Title: COBLL1, Cordon-bleu WH2 repeat protein like 1 in Sus scrofa

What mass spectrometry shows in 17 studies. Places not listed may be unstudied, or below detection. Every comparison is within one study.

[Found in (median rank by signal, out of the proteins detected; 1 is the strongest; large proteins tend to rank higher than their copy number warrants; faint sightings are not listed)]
• blood plasma | #470 of 1000 (1 study)
• pancreas | #1800 of 6500 (2 studies, 1300 to 2200)
• pituitary gland | #1800 of 6400 (1 study)
• anterior pituitary cells | #1800 of 6400 (1 study)
• kidney | #1400 of 3300 (1 study)
• lung | #1600 of 4200 (2 studies, 1400 to 1800)
• endometrium | #1800 of 5100 (1 study)
• lung | #1800 of 4600 (1 study)
• lung lower lobe | #1600 of 3200 (1 study)
• liver | #2300 of 5600 (1 study)
• lung upper lobe | #1700 of 2900 (1 study)
• stomach pylorus | #2000 of 3000 (1 study)
• left ventricle | #2500 of 5000 (1 study)
• right ventricle | #2600 of 5000 (1 study)
• right atrium | #2800 of 5200 (1 study)
• left atrium | #3000 of 5200 (1 study)
• pancreatic ductal organoids | #5200 of 8300 (1 study)

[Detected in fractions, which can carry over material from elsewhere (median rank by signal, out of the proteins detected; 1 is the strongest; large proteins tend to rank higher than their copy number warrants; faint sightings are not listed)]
• gastric parietal cells, tubulovesicles | #560 of 2400 (1 study)
• gastric parietal cells, stimulation-associated vesicles | #640 of 2400 (1 study)

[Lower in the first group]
• 6 months vs 0 months old, large-body Lijiang pigs [longissimus dorsi muscle of large-body Lijiang pigs]: 2-fold (n=3)